# Gln-Leu

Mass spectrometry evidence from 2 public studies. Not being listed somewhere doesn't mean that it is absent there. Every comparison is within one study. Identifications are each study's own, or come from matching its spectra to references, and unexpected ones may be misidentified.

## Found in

• intestinal lumen (Homo sapiens)  1 study
• stool (Homo sapiens)  1 study
• cecal contents (Mus musculus)  1 study
• cecal contents (Mus musculus with Eggerthella lenta)  1 study
• large intestine contents (Mus musculus)  1 study
• large intestine contents (Mus musculus with Eggerthella lenta)  1 study
• small intestine contents (Mus musculus)  1 study
• small intestine contents (Mus musculus with Eggerthella lenta)  1 study